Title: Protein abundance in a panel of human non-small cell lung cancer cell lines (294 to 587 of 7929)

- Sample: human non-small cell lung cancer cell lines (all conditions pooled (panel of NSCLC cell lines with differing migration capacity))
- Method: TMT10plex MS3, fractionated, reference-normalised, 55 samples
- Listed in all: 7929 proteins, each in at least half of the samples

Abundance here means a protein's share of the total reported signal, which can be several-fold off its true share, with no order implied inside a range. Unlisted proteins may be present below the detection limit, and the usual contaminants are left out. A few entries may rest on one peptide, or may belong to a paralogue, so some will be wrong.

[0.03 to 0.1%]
- ABCE1, ATP-binding cassette sub-family E member 1 [P61221]
- ACADM, Medium-chain specific acyl-CoA dehydrogenase, mitochondrial [P11310]
- ACAT1, Acetyl-CoA acetyltransferase, mitochondrial [P24752]
- ACO1, Cytoplasmic aconitate hydratase [P21399]
- ACO2, Aconitate hydratase, mitochondrial [Q99798]
- ACOT13, Acyl-coenzyme A thioesterase 13 [Q9NPJ3]
- ACOT7, Cytosolic acyl coenzyme A thioester hydrolase [O00154]
- ACTR2, Actin-related protein 2 [P61160]
- ACTR3, Actin-related protein 3 [P61158]
- ADAR, Double-stranded RNA-specific adenosine deaminase [P55265]
- AFG2A, ATPase family gene 2 protein homolog A [Q8NB90]
- AGR2, Anterior gradient protein 2 homolog [O95994]
- AHSA1, Activator of 90 kDa heat shock protein ATPase homolog 1 [O95433]
- AIFM1, Apoptosis-inducing factor 1, mitochondrial [O95831]
- AK2, Adenylate kinase 2, mitochondrial [P54819]
- AKR1A1, Aldo-keto reductase family 1 member A1 [P14550]
- ALDH18A1, Delta-1-pyrroline-5-carboxylate synthase [P54886]
- ALDH1A1, Aldehyde dehydrogenase 1A1 [P00352]
- ALDH9A1, 4-trimethylaminobutyraldehyde dehydrogenase [P49189]
- ANXA11, Annexin A11 [P50995]
- ANXA3, Annexin A3 [P12429]
- ANXA4, Annexin A4 [P09525]
- ANXA7, Annexin A7 [P20073]
- ARHGDIA, Rho GDP-dissociation inhibitor 1 [P52565]
- ARPC1B, Actin-related protein 2/3 complex subunit 1B [O15143]
- ARPC3, Actin-related protein 2/3 complex subunit 3 [O15145]
- ASNS, Asparagine synthetase [glutamine-hydrolyzing] [P08243]
- ATP1A1, Sodium/potassium-transporting ATPase subunit alpha-1 [P05023]
- ATP5F1C, ATP synthase F(1) complex subunit gamma, mitochondrial [P36542]
- ATP6V1A, V-type proton ATPase catalytic subunit A [P38606]
- ATXN2L, Ataxin-2-like protein [Q8WWM7]
- BLVRB, Flavin reductase (NADPH) [P30043]
- BOLA2, BolA-like protein 2 [Q9H3K6]
- BUB3, Mitotic checkpoint protein BUB3 [O43684]
- BZW1, eIF5-mimic protein 2 [Q7L1Q6]
- CAD, Multifunctional protein CAD [P27708]
- CALU, Calumenin [O43852]
- CAPG, Macrophage-capping protein [P40121]
- CAPNS1, Calpain small subunit 1 [P04632]
- CAPRIN1, Caprin-1 [Q14444]
- CAVIN1, Caveolae-associated protein 1 [Q6NZI2]
- CBR1, Carbonyl reductase [NADPH] 1 [P16152]
- CHORDC1, Cysteine and histidine-rich domain-containing protein 1 [Q9UHD1]
- CKAP4, Cytoskeleton-associated protein 4 [Q07065]
- CLIP1, CAP-Gly domain-containing linker protein 1 [P30622]
- CLTA, Clathrin light chain A [P09496]
- CLTB, Clathrin light chain B [P09497]
- CMPK1, UMP-CMP kinase [P30085]
- CNDP2, Cytosolic non-specific dipeptidase [Q96KP4]
- CNN3, Calponin-3 [Q15417]
- COPB1, Coatomer subunit beta [P53618]
- COPG1, Coatomer subunit gamma-1 [Q9Y678]
- CORO1B, Coronin-1B [Q9BR76]
- COTL1, Coactosin-like protein [Q14019]
- COX5B, Cytochrome c oxidase subunit 5B, mitochondrial [P10606]
- CPNE1, Copine-1 [Q99829]
- CPS1, Carbamoyl-phosphate synthase [ammonia], mitochondrial [P31327]
- CSRP1, Cysteine and glycine-rich protein 1 [P21291]
- CTNNA1, Catenin alpha-1 [P35221]
- CTNND1, Catenin delta-1 [O60716]
- CTPS1, CTP synthase 1 [P17812]
- DCTN2, Dynactin subunit 2 [Q13561]
- DDX21, Nucleolar RNA helicase 2 [Q9NR30]
- DDX23, Probable ATP-dependent RNA helicase DDX23 [Q9BUQ8]
- DEK, Protein DEK [P35659]
- DHX15, ATP-dependent RNA helicase DHX15 [O43143]
- DIAPH1, Protein diaphanous homolog 1 [O60610]
- DLAT, Dihydrolipoyllysine-residue acetyltransferase component of pyruvate dehydrogenase complex, mitochondrial [P10515]
- DLST, Dihydrolipoyllysine-residue succinyltransferase component of 2-oxoglutarate dehydrogenase complex, mitochondrial [P36957]
- DNAJA2, DnaJ homolog subfamily A member 2 [O60884]
- DNAJB1, DnaJ homolog subfamily B member 1 [P25685]
- DNM2, Dynamin-2 [P50570]
- DPP3, Dipeptidyl peptidase 3 [Q9NY33]
- DPYSL2, Dihydropyrimidinase-related protein 2 [Q16555]
- DPYSL3, Dihydropyrimidinase-related protein 3 [Q14195]
- DTYMK, Thymidylate kinase [P23919]
- ECI1, Enoyl-CoA delta isomerase 1, mitochondrial [P42126]
- EEA1, Early endosome antigen 1 [Q15075]
- EEF1B2, Elongation factor 1-beta [P24534]
- EFTUD2, 116 kDa U5 small nuclear ribonucleoprotein component [Q15029]
- EHD1, EH domain-containing protein 1 [Q9H4M9]
- EIF1AX, Eukaryotic translation initiation factor 1A, X-chromosomal [P47813]
- EIF2A, Eukaryotic translation initiation factor 2A [Q9BY44]
- EIF2S3B, Eukaryotic translation initiation factor 2 subunit 3B [Q2VIR3]
- EIF3CL, Eukaryotic translation initiation factor 3 subunit C-like protein [B5ME19]
- EIF3F, Eukaryotic translation initiation factor 3 subunit F [O00303]
- EIF3I, Eukaryotic translation initiation factor 3 subunit I [Q13347]
- EIF3L, Eukaryotic translation initiation factor 3 subunit L [Q9Y262]
- EIF4A3, Eukaryotic initiation factor 4A-III [P38919]
- EIF5B, Eukaryotic translation initiation factor 5B [O60841]
- ERO1A, ERO1-like protein alpha [Q96HE7]
- ERP29, Endoplasmic reticulum resident protein 29 [P30040]
- ERP44, Endoplasmic reticulum resident protein 44 [Q9BS26]
- ESD, S-formylglutathione hydrolase [P10768]
- FARSB, Phenylalanine--tRNA ligase beta subunit [Q9NSD9]
- FH, Fumarate hydratase, mitochondrial [P07954]
- FSCN1, Fascin [Q16658]
- FUBP3, Far upstream element-binding protein 3 [Q96I24]
- G3BP1, Ras GTPase-activating protein-binding protein 1 [Q13283]
- GANAB, Neutral alpha-glucosidase AB [Q14697]
- GART, Trifunctional purine biosynthetic protein adenosine-3 [P22102]
- GATD3, Glutamine amidotransferase-like class 1 domain-containing protein 3, mitochondrial [P0DPI2]
- GFPT1, Glutamine--fructose-6-phosphate aminotransferase [isomerizing] 1 [Q06210]
- GMPS, GMP synthase [glutamine-hydrolyzing] [P49915]
- GOT1, Aspartate aminotransferase, cytoplasmic [P17174]
- GOT2, Aspartate aminotransferase, mitochondrial [P00505]
- GPD2, Glycerol-3-phosphate dehydrogenase, mitochondrial [P43304]
- GSN, Gelsolin [P06396]
- GSR, Glutathione reductase, mitochondrial [P00390]
- GSTO1, Glutathione S-transferase omega-1 [P78417]
- GTF2I, General transcription factor II-I [P78347]
- H2BC4, Histone H2B type 1-C/E/F/G/I [P62807]
- HARS1, Histidine--tRNA ligase, cytoplasmic [P12081]
- HCFC1, Host cell factor 1 [P51610]
- HEXB, Beta-hexosaminidase subunit beta [P07686]
- HMGB2, High mobility group protein B2 [P26583]
- HMGB3, High mobility group protein B3 [O15347]
- HNRNPA0, Heterogeneous nuclear ribonucleoprotein A0 [Q13151]
- HNRNPA1L2, Heterogeneous nuclear ribonucleoprotein A1-like 2 [Q32P51]
- HNRNPA3, Heterogeneous nuclear ribonucleoprotein A3 [P51991]
- HNRNPAB, Heterogeneous nuclear ribonucleoprotein A/B [Q99729]
- HNRNPF, Heterogeneous nuclear ribonucleoprotein F [P52597]
- HNRNPUL1, Heterogeneous nuclear ribonucleoprotein U-like protein 1 [Q9BUJ2]
- HNRNPUL2, Heterogeneous nuclear ribonucleoprotein U-like protein 2 [Q1KMD3]
- HPRT1, Hypoxanthine-guanine phosphoribosyltransferase [P00492]
- HSD17B4, Peroxisomal multifunctional enzyme type 2 [P51659]
- HSPA6, Heat shock 70 kDa protein 6 [P17066]
- HUWE1, E3 ubiquitin-protein ligase HUWE1 [Q7Z6Z7]
- IDH2, Isocitrate dehydrogenase [NADP], mitochondrial [P48735]
- IMMT, MICOS complex subunit MIC60 [Q16891]
- IPO5, Importin-5 [O00410]
- ITGB1, Integrin beta-1 [P05556]
- JUP, Junction plakoglobin [P14923]
- KARS1, Lysine--tRNA ligase [Q15046]
- KPNA2, Importin subunit alpha-1 [P52292]
- KTN1, Kinectin [Q86UP2]
- LARP1, La-related protein 1 [Q6PKG0]
- LARS1, Leucine--tRNA ligase, cytoplasmic [Q9P2J5]
- LIMA1, LIM domain and actin-binding protein 1 [Q9UHB6]
- LMNB2, Lamin-B2 [Q03252]
- LMO7, LIM domain only protein 7 [Q8WWI1]
- LONP1, Lon protease homolog, mitochondrial [P36776]
- LUC7L2, Putative RNA-binding protein Luc7-like 2 [Q9Y383]
- MACF1, Microtubule-actin cross-linking factor 1, isoforms 1/2/3/4/5 [Q9UPN3]
- MANF, Mesencephalic astrocyte-derived neurotrophic factor [P55145]
- MAT2A, S-adenosylmethionine synthase isoform type-2 [P31153]
- MATR3, Matrin-3 [P43243]
- MCM2, DNA replication licensing factor MCM2 [P49736]
- MCM4, DNA replication licensing factor MCM4 [P33991]
- MCM6, DNA replication licensing factor MCM6 [Q14566]
- MCM7, DNA replication licensing factor MCM7 [P33993]
- ME1, NADP-dependent malic enzyme [P48163]
- MYL12B, Myosin regulatory light chain 12B [O14950]
- MYO1B, Unconventional myosin-Ib [O43795]
- MYOF, Myoferlin [Q9NZM1]
- NAA15, N-alpha-acetyltransferase 15, NatA auxiliary subunit [Q9BXJ9]
- NARS1, Asparagine--tRNA ligase, cytoplasmic [O43776]
- NASP, Nuclear autoantigenic sperm protein [P49321]
- NDUFS1, NADH-ubiquinone oxidoreductase 75 kDa subunit, mitochondrial [P28331]
- NIBAN2, Protein Niban 2 [Q96TA1]
- NME2, Nucleoside diphosphate kinase B [P22392]
- NPC2, NPC intracellular cholesterol transporter 2 [P61916]
- NSF, Vesicle-fusing ATPase [P46459]
- NSUN2, RNA cytosine C(5)-methyltransferase NSUN2 [Q08J23]
- NUDC, Nuclear migration protein nudC [Q9Y266]
- NUDT21, Cleavage and polyadenylation specificity factor subunit 5 [O43809]
- PDHA1, Pyruvate dehydrogenase E1 component subunit alpha, somatic form, mitochondrial [P08559]
- PFDN1, Prefoldin subunit 1 [O60925]
- PFDN5, Prefoldin subunit 5 [Q99471]
- PFN2, Profilin-2 [P35080]
- PGAM4, Probable phosphoglycerate mutase 4 [Q8N0Y7]
- PGM1, Phosphoglucomutase-1 [P36871]
- PHGDH, D-3-phosphoglycerate dehydrogenase [O43175]
- PLIN3, Perilipin-3 [O60664]
- PNPT1, Polyribonucleotide nucleotidyltransferase 1, mitochondrial [Q8TCS8]
- PPP1CA, Serine/threonine-protein phosphatase PP1-alpha catalytic subunit [P62136]
- PRDX4, Peroxiredoxin-4 [Q13162]
- PRPF8, Pre-mRNA-processing-splicing factor 8 [Q6P2Q9]
- PRPS2, Ribose-phosphate pyrophosphokinase 2 [P11908]
- PRRC2C, Protein PRRC2C [Q9Y520]
- PSIP1, PC4 and SFRS1-interacting protein [O75475]
- PSMA1, Proteasome subunit alpha type-1 [P25786]
- PSMA4, Proteasome subunit alpha type-4 [P25789]
- PSMA5, Proteasome subunit alpha type-5 [P28066]
- PSMA7, Proteasome subunit alpha type-7 [O14818]
- PSMB1, Proteasome subunit beta type-1 [P20618]
- PSMB5, Proteasome subunit beta type-5 [P28074]
- PSMB7, Proteasome subunit beta type-7 [Q99436]
- PSMC2, 26S proteasome regulatory subunit 7 [P35998]
- PSMC6, 26S proteasome regulatory subunit 10B [P62333]
- PSMD11, 26S proteasome non-ATPase regulatory subunit 11 [O00231]
- PSMD13, 26S proteasome non-ATPase regulatory subunit 13 [Q9UNM6]
- PSMD2, 26S proteasome non-ATPase regulatory subunit 2 [Q13200]
- PSMD3, 26S proteasome non-ATPase regulatory subunit 3 [O43242]
- PSMD4, 26S proteasome non-ATPase regulatory subunit 4 [P55036]
- PSME2, Proteasome activator complex subunit 2 [Q9UL46]
- PTGES3, Prostaglandin E synthase 3 [Q15185]
- PTGR1, Prostaglandin reductase 1 [Q14914]
- PTMS, Parathymosin [P20962]
- PUF60, Poly(U)-binding-splicing factor PUF60 [Q9UHX1]
- PYCR1, Pyrroline-5-carboxylate reductase 1, mitochondrial [P32322]
- PYGB, Glycogen phosphorylase, brain form [P11216]
- PYGL, Glycogen phosphorylase, liver form [P06737]
- RAB7A, Ras-related protein Rab-7a [P51149]
- RAD23B, UV excision repair protein RAD23 homolog B [P54727]
- RANGAP1, Ran GTPase-activating protein 1 [P46060]
- RAP1BL, Ras-related protein Rap-1b-like protein [A6NIZ1]
- RBBP4, Histone-binding protein RBBP4 [Q09028]
- RBM14, RNA-binding protein 14 [Q96PK6]
- RCC2, Protein RCC2 [Q9P258]
- RECQL, ATP-dependent DNA helicase Q1 [P46063]
- RNH1, Ribonuclease inhibitor [P13489]
- RNPEP, Aminopeptidase B [Q9H4A4]
- RPL13A, Large ribosomal subunit protein uL13 [P40429]
- RPL23A, Large ribosomal subunit protein uL23 [P62750]
- RPL28, Large ribosomal subunit protein eL28 [P46779]
- RPL3, Large ribosomal subunit protein uL3 [P39023]
- RPL30, Large ribosomal subunit protein eL30 [P62888]
- RPL5, Large ribosomal subunit protein uL18 [P46777]
- RPL7, Large ribosomal subunit protein uL30 [P18124]
- RPL7A, Large ribosomal subunit protein eL8 [P62424]
- RPLP1, Large ribosomal subunit protein P1 [P05386]
- RPS13, Small ribosomal subunit protein uS15 [P62277]
- RPS15, Small ribosomal subunit protein uS19 [P62841]
- RPS15A, Small ribosomal subunit protein uS8 [P62244]
- RPS16, Small ribosomal subunit protein uS9 [P62249]
- RPS18, Small ribosomal subunit protein uS13 [P62269]
- RPS25, Small ribosomal subunit protein eS25 [P62851]
- RPS4X, Small ribosomal subunit protein eS4, X isoform [P62701]
- RPS6KA3, Ribosomal protein S6 kinase alpha-3 [P51812]
- RPS8, Small ribosomal subunit protein eS8 [P62241]
- RPS9, Small ribosomal subunit protein uS4 [P46781]
- RTCB, RNA-splicing ligase RtcB homolog [Q9Y3I0]
- SAE1, SUMO-activating enzyme subunit 1 [Q9UBE0]
- SARNP, SAP domain-containing ribonucleoprotein [P82979]
- SARS1, Serine--tRNA ligase, cytoplasmic [P49591]
- SDHA, Succinate dehydrogenase [ubiquinone] flavoprotein subunit, mitochondrial [P31040]
- SEC31A, Protein transport protein Sec31A [O94979]
- SEPTIN7, Septin-7 [Q16181]
- SERPINB1, Leukocyte elastase inhibitor [P30740]
- SERPINB6, Serpin B6 [P35237]
- SF3A1, Splicing factor 3A subunit 1 [Q15459]
- SF3A3, Splicing factor 3A subunit 3 [Q12874]
- SF3B1, Splicing factor 3B subunit 1 [O75533]
- SF3B2, Splicing factor 3B subunit 2 [Q13435]
- SFN, 14-3-3 protein sigma [P31947]
- SMC3, Structural maintenance of chromosomes protein 3 [Q9UQE7]
- SMS, Spermine synthase [P52788]
- SNRNP200, U5 small nuclear ribonucleoprotein 200 kDa helicase [O75643]
- SNRNP70, U1 small nuclear ribonucleoprotein 70 kDa [P08621]
- SNRPB, Small nuclear ribonucleoprotein-associated proteins B and B' [P14678]
- SNRPD2, Small nuclear ribonucleoprotein Sm D2 [P62316]
- SNRPD3, Small nuclear ribonucleoprotein Sm D3 [P62318]
- SPAG9, C-Jun-amino-terminal kinase-interacting protein 4 [O60271]
- SRI, Sorcin [P30626]
- SRRM2, Serine/arginine repetitive matrix protein 2 [Q9UQ35]
- SRSF3, Serine/arginine-rich splicing factor 3 [P84103]
- SRSF6, Serine/arginine-rich splicing factor 6 [Q13247]
- STRAP, Serine-threonine kinase receptor-associated protein [Q9Y3F4]
- SUB1, Activated RNA polymerase II transcriptional coactivator p15 [P53999]
- SUCLG2, Succinate--CoA ligase [GDP-forming] subunit beta, mitochondrial [Q96I99]
- SUPT16H, FACT complex subunit SPT16 [Q9Y5B9]
- SYNCRIP, Heterogeneous nuclear ribonucleoprotein Q [O60506]
- TCEA1, Transcription elongation factor A protein 1 [P23193]
- TCERG1, Transcription elongation regulator 1 [O14776]
- TCOF1, Treacle protein [Q13428]
- TES, Testin [Q9UGI8]
- TFRC, Transferrin receptor protein 1 [P02786]
- TJP2, Tight junction protein 2 [Q9UDY2]
- TMOD3, Tropomodulin-3 [Q9NYL9]
- TMPO, Lamina-associated polypeptide 2, isoform alpha [P42166]
- TNPO1, Transportin-1 [Q92973]
- TOP1, DNA topoisomerase 1 [P11387]
- TPM3, Tropomyosin alpha-3 chain [P06753]
- TRAP1, Heat shock protein 75 kDa, mitochondrial [Q12931]
- TUBB, Tubulin beta chain [P07437]
- TUBB3, Tubulin beta-3 chain [Q13509]
- TXNDC12, Thioredoxin domain-containing protein 12 [O95881]
- TXNDC5, Thioredoxin domain-containing protein 5 [Q8NBS9]
- UBA2, SUMO-activating enzyme subunit 2 [Q9UBT2]
- UBB, Polyubiquitin-B [P0CG47]
- UBE2I, SUMO-conjugating enzyme UBC9 [P63279]
- UBE2K, Ubiquitin-conjugating enzyme E2 K [P61086]
- UBE2NL, Putative ubiquitin-conjugating enzyme E2 N-like [Q5JXB2]
- UBE2V1, Ubiquitin-conjugating enzyme E2 variant 1 [Q13404]
- UBE2V2, Ubiquitin-conjugating enzyme E2 variant 2 [Q15819]
- UGGT1, UDP-glucose:glycoprotein glucosyltransferase 1 [Q9NYU2]
- UPF1, Regulator of nonsense transcripts 1 [Q92900]
- UQCRC2, Cytochrome b-c1 complex subunit 2, mitochondrial [P22695]
- USO1, General vesicular transport factor p115 [O60763]
- VAT1, Synaptic vesicle membrane protein VAT-1 homolog [Q99536]
- VBP1, Prefoldin subunit 3 [P61758]
- WARS1, Tryptophan--tRNA ligase, cytoplasmic [P23381]
- ZYX, Zyxin [Q15942]